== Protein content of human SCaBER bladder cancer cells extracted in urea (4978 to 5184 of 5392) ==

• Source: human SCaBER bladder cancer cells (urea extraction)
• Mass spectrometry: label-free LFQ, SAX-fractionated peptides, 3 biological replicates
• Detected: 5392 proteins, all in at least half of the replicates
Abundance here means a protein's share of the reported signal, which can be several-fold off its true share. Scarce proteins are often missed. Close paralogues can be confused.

4978. SPC25 (Kinetochore protein Spc25)  2.1 ppm, detected in 2 of 3
4979. KIF1C (Kinesin-like protein KIF1C)  2.1 ppm
4980. TCIRG1 (V-type proton ATPase 116 kDa subunit a 3)  2.1 ppm
4981. E2F4 (Transcription factor E2F4)  2.1 ppm
4982. DGKZ (Diacylglycerol kinase zeta)  2.1 ppm
4983. CASP8 (Caspase-8)  2.1 ppm
4984. ARNT (Aryl hydrocarbon receptor nuclear translocator)  2.1 ppm, detected in 2 of 3
4985. GEN1 (Flap endonuclease GEN homolog 1)  2.1 ppm
4986. KXD1 (KxDL motif-containing protein 1)  2.1 ppm
4987. CWF19L2 (CWF19-like protein 2)  2.1 ppm
4988. IFI44L (Interferon-induced protein 44-like)  2 ppm
4989. NMNAT1 (Nicotinamide/nicotinic acid mononucleotide adenylyltransferase 1)  2 ppm
4990. STK38 (Serine/threonine-protein kinase 38)  2 ppm
4991. CMIP (C-Maf-inducing protein)  2 ppm, detected in 2 of 3
4992. LRATD2 (Protein LRATD2)  2 ppm
4993. BTN2A1 (Butyrophilin subfamily 2 member A1)  2 ppm
4994. MRPL2 (Large ribosomal subunit protein uL2m)  2 ppm
4995. PUS3 (tRNA pseudouridine(38/39) synthase)  2 ppm
4996. TM9SF1 (Transmembrane 9 superfamily member 1)  2 ppm, detected in 2 of 3
4997. WDR13 (WD repeat-containing protein 13)  2 ppm
4998. POC5 (Centrosomal protein POC5)  2 ppm
4999. FAM234A (Protein FAM234A)  2 ppm
5000. RFWD3 (E3 ubiquitin-protein ligase RFWD3)  2 ppm
5001. MARF1 (Meiosis regulator and mRNA stability factor 1)  2 ppm, detected in 2 of 3
5002. AFTPH (Aftiphilin)  2 ppm, detected in 2 of 3
5003. RECQL4 (ATP-dependent DNA helicase Q4)  2 ppm
5004. CTSS (Cathepsin S)  2 ppm
5005. ZMYND11 (Zinc finger MYND domain-containing protein 11)  2 ppm, detected in 2 of 3
5006. PRSS8 (Prostasin)  2 ppm
5007. SAC3D1 (SAC3 domain-containing protein 1)  2 ppm
5008. ZBTB2 (Zinc finger and BTB domain-containing protein 2)  2 ppm
5009. MANEA (Glycoprotein endo-alpha-1,2-mannosidase)  2 ppm
5010. MRPL11 (Large ribosomal subunit protein uL11m)  2 ppm
5011. SLC25A25 (Mitochondrial adenyl nucleotide antiporter SLC25A25)  2 ppm
5012. MOB1A/MOB1B (MOB kinase activator 1A)  2 ppm
5013. NGFR (Tumor necrosis factor receptor superfamily member 16)  2 ppm, detected in 2 of 3
5014. EDEM2 (ER degradation-enhancing alpha-mannosidase-like protein 2)  2 ppm
5015. ORC1 (Origin recognition complex subunit 1)  2 ppm
5016. PRSS22 (Brain-specific serine protease 4)  2 ppm
5017. XPC (DNA repair protein complementing XP-C cells)  1.9 ppm, detected in 2 of 3
5018. BDH2 (Dehydrogenase/reductase SDR family member 6)  1.9 ppm
5019. BNC1 (Zinc finger protein basonuclin-1)  1.9 ppm
5020. EXOSC6 (Exosome complex component MTR3)  1.9 ppm
5021. STON2 (Stonin-2)  1.9 ppm
5022. RRN3 (RNA polymerase I-specific transcription initiation factor RRN3)  1.9 ppm
5023. SENP6 (Sentrin-specific protease 6)  1.9 ppm
5024. ACBD6 (Acyl-CoA-binding domain-containing protein 6)  1.9 ppm
5025. DNAJB2 (DnaJ homolog subfamily B member 2)  1.9 ppm, detected in 2 of 3
5026. PINX1 (PIN2/TERF1-interacting telomerase inhibitor 1)  1.9 ppm
5027. ZNF574 (Zinc finger protein 574)  1.9 ppm
5028. USP43 (Ubiquitin carboxyl-terminal hydrolase 43)  1.9 ppm
5029. TANGO2 (Transport and Golgi organization protein 2 homolog)  1.9 ppm, detected in 2 of 3
5030. POLDIP3 (Polymerase delta-interacting protein 3)  1.9 ppm
5031. SMARCA2 (SWI/SNF-related matrix-associated actin-dependent regulator of chromatin subfamily A member 2)  1.9 ppm
5032. SNX29 (Sorting nexin-29)  1.9 ppm
5033. ATG4A (Cysteine protease ATG4A)  1.9 ppm
5034. FOXK2 (Forkhead box protein K2)  1.9 ppm
5035. RALB (Ras-related protein Ral-B)  1.8 ppm
5036. NT5DC3 (5'-nucleotidase domain-containing protein 3)  1.8 ppm
5037. ZZEF1 (Zinc finger ZZ-type and EF-hand domain-containing protein 1)  1.8 ppm, detected in 2 of 3
5038. MELK (Maternal embryonic leucine zipper kinase)  1.8 ppm
5039. C15orf39 (Uncharacterized protein C15orf39)  1.8 ppm, detected in 2 of 3
5040. KIF2A (Kinesin-like protein KIF2A)  1.8 ppm
5041. SLMAP (Sarcolemmal membrane-associated protein)  1.8 ppm
5042. NDUFA1 (NADH dehydrogenase [ubiquinone] 1 alpha subcomplex subunit 1)  1.8 ppm
5043. WAC (WW domain-containing adapter protein with coiled-coil)  1.8 ppm
5044. GSPT2 (Eukaryotic peptide chain release factor GTP-binding subunit ERF3B)  1.8 ppm
5045. MRPL58 (Large ribosomal subunit protein mL62)  1.8 ppm
5046. NOP2 (28S rRNA (cytosine(4447)-C(5))-methyltransferase)  1.8 ppm
5047. SETX (Probable helicase senataxin)  1.8 ppm, detected in 2 of 3
5048. DAPP1 (Dual adapter for phosphotyrosine and 3-phosphotyrosine and 3-phosphoinositide)  1.8 ppm
5049. TASOR2 (Protein TASOR 2)  1.8 ppm
5050. ISCU (Iron-sulfur cluster assembly enzyme ISCU)  1.8 ppm
5051. RBM17 (Splicing factor 45)  1.8 ppm
5052. USF1 (Upstream stimulatory factor 1)  1.8 ppm
5053. PTPRG (Receptor-type tyrosine-protein phosphatase gamma)  1.8 ppm
5054. COL12A1 (Collagen alpha-1(XII) chain)  1.8 ppm, detected in 2 of 3
5055. MLKL (Mixed lineage kinase domain-like protein)  1.8 ppm, detected in 2 of 3
5056. FKBPL (FK506-binding protein-like)  1.8 ppm
5057. KCTD1 (BTB/POZ domain-containing protein KCTD1)  1.8 ppm, detected in 2 of 3
5058. GNAS (Guanine nucleotide-binding protein G(s) subunit alpha isoforms short)  1.8 ppm
5059. LSM7 (U6 snRNA-associated Sm-like protein LSm7)  1.8 ppm
5060. CCDC9B (Coiled-coil domain-containing protein 9B)  1.8 ppm, detected in 2 of 3
5061. GSK3A (Glycogen synthase kinase-3 alpha)  1.8 ppm
5062. ABHD6 (Monoacylglycerol lipase ABHD6)  1.8 ppm
5063. PCGF3 (Polycomb group RING finger protein 3)  1.7 ppm, detected in 2 of 3
5064. CLCA2 (Calcium-activated chloride channel regulator 2)  1.7 ppm
5065. RBM15B (Putative RNA-binding protein 15B)  1.7 ppm
5066. XPR1 (Solute carrier family 53 member 1)  1.7 ppm
5067. ZNF618 (Zinc finger protein 618)  1.7 ppm
5068. PPP2R5D (Serine/threonine-protein phosphatase 2A 56 kDa regulatory subunit delta isoform)  1.7 ppm, detected in 2 of 3
5069. COX15 (Heme A synthase COX15)  1.7 ppm, detected in 2 of 3
5070. WDR37 (WD repeat-containing protein 37)  1.7 ppm
5071. USE1 (Vesicle transport protein USE1)  1.7 ppm
5072. PITHD1 (PITH domain-containing protein 1)  1.7 ppm
5073. NFKBIE (NF-kappa-B inhibitor epsilon)  1.7 ppm
5074. PDP2 ([Pyruvate dehydrogenase [acetyl-transferring]]-phosphatase 2, mitochondrial)  1.7 ppm
5075. TAF5L (TAF5-like RNA polymerase II p300/CBP-associated factor-associated factor 65 kDa subunit 5L)  1.7 ppm
5076. CENPX (Centromere protein X)  1.7 ppm
5077. NUCB2 (Nucleobindin-2)  1.7 ppm, detected in 2 of 3
5078. DHRS3 (Short-chain dehydrogenase/reductase 3)  1.7 ppm
5079. FEM1A (Protein fem-1 homolog A)  1.7 ppm
5080. WDR83 (WD repeat domain-containing protein 83)  1.7 ppm
5081. ANKRD22 (Ankyrin repeat domain-containing protein 22)  1.7 ppm
5082. TUBGCP6 (Gamma-tubulin complex component 6)  1.7 ppm
5083. MGMT (Methylated-DNA--protein-cysteine methyltransferase)  1.7 ppm
5084. DMAC2 (Distal membrane-arm assembly complex protein 2)  1.7 ppm
5085. SMTN (Smoothelin)  1.7 ppm
5086. MARCKSL1 (MARCKS-related protein)  1.7 ppm
5087. TRPV4 (Transient receptor potential cation channel subfamily V member 4)  1.6 ppm
5088. RAB11FIP1 (Rab11 family-interacting protein 1)  1.6 ppm
5089. DCAF15 (DDB1- and CUL4-associated factor 15)  1.6 ppm
5090. CHD9 (Chromodomain-helicase-DNA-binding protein 9)  1.6 ppm
5091. STARD4 (StAR-related lipid transfer protein 4)  1.6 ppm, detected in 2 of 3
5092. MIS18A (Protein Mis18-alpha)  1.6 ppm, detected in 2 of 3
5093. SMURF2 (E3 ubiquitin-protein ligase SMURF2)  1.6 ppm
5094. RAD51C (DNA repair protein RAD51 homolog 3)  1.6 ppm, detected in 2 of 3
5095. WDR73 (Integrator complex assembly factor WDR73)  1.6 ppm, detected in 2 of 3
5096. NUCKS1 (Nuclear ubiquitous casein and cyclin-dependent kinase substrate 1)  1.6 ppm
5097. SRGAP3 (SLIT-ROBO Rho GTPase-activating protein 3)  1.6 ppm
5098. EPB41 (Protein 4.1)  1.6 ppm
5099. ZCCHC17 (Zinc finger CCHC domain-containing protein 17)  1.6 ppm
5100. CUL9 (Cullin-9)  1.6 ppm
5101. PPP2R3A (Serine/threonine-protein phosphatase 2A regulatory subunit B'' subunit alpha)  1.6 ppm
5102. USP9Y (Ubiquitin carboxyl-terminal hydrolase 9Y)  1.6 ppm
5103. METTL16 (RNA N(6)-adenosine-methyltransferase METTL16)  1.6 ppm
5104. CCDC93 (Coiled-coil domain-containing protein 93)  1.6 ppm
5105. ARSA (Arylsulfatase A)  1.6 ppm, detected in 2 of 3
5106. MED12 (Mediator of RNA polymerase II transcription subunit 12)  1.6 ppm
5107. TIMM10 (Mitochondrial import inner membrane translocase subunit Tim10)  1.6 ppm
5108. PTCD1 (Pentatricopeptide repeat-containing protein 1, mitochondrial)  1.6 ppm
5109. DLGAP4 (Disks large-associated protein 4)  1.6 ppm
5110. PLEKHA6 (Pleckstrin homology domain-containing family A member 6)  1.6 ppm
5111. CDK16 (Cyclin-dependent kinase 16)  1.6 ppm
5112. TERF2 (Telomeric repeat-binding factor 2)  1.5 ppm
5113. PEX1 (Peroxisomal ATPase PEX1)  1.5 ppm
5114. METTL18 (Histidine protein methyltransferase 1 homolog)  1.5 ppm
5115. PRPF39 (Pre-mRNA-processing factor 39)  1.5 ppm, detected in 2 of 3
5116. MTRES1 (Mitochondrial transcription rescue factor 1)  1.5 ppm
5117. TM2D2 (TM2 domain-containing protein 2)  1.5 ppm, detected in 2 of 3
5118. HEXIM2 (Protein HEXIM2)  1.5 ppm
5119. TUBD1 (Tubulin delta chain)  1.5 ppm
5120. PLEKHA1 (Pleckstrin homology domain-containing family A member 1)  1.5 ppm, detected in 2 of 3
5121. SCRN3 (Secernin-3)  1.5 ppm
5122. NAV2 (Neuron navigator 2)  1.5 ppm, detected in 2 of 3
5123. STYXL1 (Serine/threonine/tyrosine-interacting-like protein 1)  1.5 ppm
5124. NUDT22 (Uridine diphosphate glucose pyrophosphatase NUDT22)  1.5 ppm, detected in 2 of 3
5125. PYROXD2 (Pyridine nucleotide-disulfide oxidoreductase domain-containing protein 2)  1.5 ppm, detected in 2 of 3
5126. NSMCE3 (Non-structural maintenance of chromosomes element 3 homolog)  1.5 ppm
5127. LSR (Lipolysis-stimulated lipoprotein receptor)  1.5 ppm
5128. CHFR (E3 ubiquitin-protein ligase CHFR)  1.5 ppm
5129. SDCBP2 (Syntenin-2)  1.5 ppm
5130. CCP110 (Centriolar coiled-coil protein of 110 kDa)  1.5 ppm, detected in 2 of 3
5131. KLHL26 (Kelch-like protein 26)  1.5 ppm
5132. POT1 (Protection of telomeres protein 1)  1.5 ppm
5133. SLC7A6OS (Probable RNA polymerase II nuclear localization protein SLC7A6OS)  1.5 ppm
5134. SAMD4A (Protein Smaug homolog 1)  1.5 ppm
5135. ELP5 (Elongator complex protein 5)  1.5 ppm, detected in 2 of 3
5136. PRPF18 (Pre-mRNA-splicing factor 18)  1.5 ppm
5137. ADAM17 (Disintegrin and metalloproteinase domain-containing protein 17)  1.4 ppm
5138. PTPN13 (Tyrosine-protein phosphatase non-receptor type 13)  1.4 ppm
5139. STRBP (Spermatid perinuclear RNA-binding protein)  1.4 ppm
5140. PNKD (Probable thioesterase PNKD)  1.4 ppm, detected in 2 of 3
5141. CC2D1A (Coiled-coil and C2 domain-containing protein 1A)  1.4 ppm, detected in 2 of 3
5142. RPAIN (RPA-interacting protein)  1.4 ppm
5143. CCM2 (Cerebral cavernous malformations 2 protein)  1.4 ppm, detected in 2 of 3
5144. TUT4 (Terminal uridylyltransferase 4)  1.4 ppm
5145. MED29 (Mediator of RNA polymerase II transcription subunit 29)  1.4 ppm, detected in 2 of 3
5146. NEIL2 (Endonuclease 8-like 2)  1.4 ppm, detected in 2 of 3
5147. SNX13 (Sorting nexin-13)  1.4 ppm, detected in 2 of 3
5148. POLR1E (DNA-directed RNA polymerase I subunit RPA49)  1.4 ppm
5149. ASPM (Abnormal spindle-like microcephaly-associated protein)  1.4 ppm
5150. RUNX2 (Runt-related transcription factor 2)  1.4 ppm, detected in 2 of 3
5151. MEN1 (Menin)  1.4 ppm
5152. SSU72 (RNA polymerase II subunit A C-terminal domain phosphatase SSU72)  1.4 ppm
5153. PEX19 (Peroxisomal biogenesis factor 19)  1.4 ppm, detected in 2 of 3
5154. TTC39C (Tetratricopeptide repeat protein 39C)  1.4 ppm
5155. FNBP1 (Formin-binding protein 1)  1.4 ppm
5156. BRCA2 (Breast cancer type 2 susceptibility protein)  1.4 ppm, detected in 2 of 3
5157. POLG2 (DNA polymerase subunit gamma-2)  1.4 ppm
5158. ANKRD12 (Ankyrin repeat domain-containing protein 12)  1.4 ppm
5159. SEC14L1 (SEC14-like protein 1)  1.4 ppm
5160. ELL2 (RNA polymerase II elongation factor ELL2)  1.3 ppm
5161. ABCB8 (Mitochondrial potassium channel ATP-binding subunit)  1.3 ppm
5162. SIRT6 (NAD-dependent protein deacylase sirtuin-6)  1.3 ppm
5163. CYP2S1 (Cytochrome P450 2S1)  1.3 ppm, detected in 2 of 3
5164. ERVK-18 (Endogenous retrovirus group K member 18 Env polyprotein)  1.3 ppm
5165. YOD1 (Ubiquitin thioesterase OTU1)  1.3 ppm
5166. KIF18A (Kinesin-like protein KIF18A)  1.3 ppm
5167. RC3H2 (Roquin-2)  1.3 ppm, detected in 2 of 3
5168. PCNP (PEST proteolytic signal-containing nuclear protein)  1.3 ppm
5169. CNOT8 (CCR4-NOT transcription complex subunit 8)  1.3 ppm
5170. KGD4 (Alpha-ketoglutarate dehydrogenase component 4)  1.3 ppm
5171. JUN (Transcription factor Jun)  1.3 ppm
5172. CDK5RAP2 (CDK5 regulatory subunit-associated protein 2)  1.3 ppm, detected in 2 of 3
5173. CHLSN (Protein cholesin)  1.3 ppm
5174. RAB27A (Ras-related protein Rab-27A)  1.3 ppm
5175. TMEM11 (Transmembrane protein 11, mitochondrial)  1.3 ppm
5176. PTPRS (Receptor-type tyrosine-protein phosphatase S)  1.3 ppm
5177. CD14 (Monocyte differentiation antigen CD14)  1.3 ppm, detected in 2 of 3
5178. OXR1 (Oxidation resistance protein 1)  1.3 ppm
5179. DENND6A (Protein DENND6A)  1.3 ppm
5180. CNST (Consortin)  1.3 ppm
5181. ANO1 (Anoctamin-1)  1.2 ppm
5182. CHSY1 (Chondroitin sulfate synthase 1)  1.2 ppm
5183. PEX11B (Peroxisomal membrane protein 11B)  1.2 ppm
5184. ALKBH4 (Alpha-ketoglutarate-dependent dioxygenase alkB homolog 4)  1.2 ppm